# Targeted central metabolites in activated mouse CD8+ T cells (wild type)

Naive CD8+ T cells were isolated from the spleen and lymph nodes of wild-type mice and activated for 24 hours with anti-CD3 and anti-CD28 antibodies, which mimic antigen recognition and co-stimulation. Their polar metabolites were extracted in cold methanol and measured by targeted LC-MS. The study is about malic enzyme 2, a mitochondrial enzyme that converts malate to pyruvate and links the TCA cycle to glycolytic and redox metabolism, and these cells serve as the normal reference.

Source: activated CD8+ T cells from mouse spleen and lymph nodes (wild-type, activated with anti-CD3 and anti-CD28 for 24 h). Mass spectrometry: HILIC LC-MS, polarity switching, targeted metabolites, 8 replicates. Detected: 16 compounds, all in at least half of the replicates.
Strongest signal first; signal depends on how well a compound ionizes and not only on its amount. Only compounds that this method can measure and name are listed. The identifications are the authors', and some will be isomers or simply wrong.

- Choline
- Lactic acid
- ATP
- Malic acid
- Succinic acid
- ADP
- GABA
- NAD+
- Fumaric acid
- Citric acid
- AMP
- NADP+
- NADH
- Creatine
- Fructose 1,6-bisphosphate
- NADPH

A targeted set of central-carbon, energy and redox metabolites was measured, so this is not a survey of the whole metabolome. Choline, lactate and ATP give the strongest signals, consistent with the glycolytic, energy-demanding state of freshly activated T cells. Different metabolites ionize with different efficiency, so their intensities are not a direct measure of relative concentration.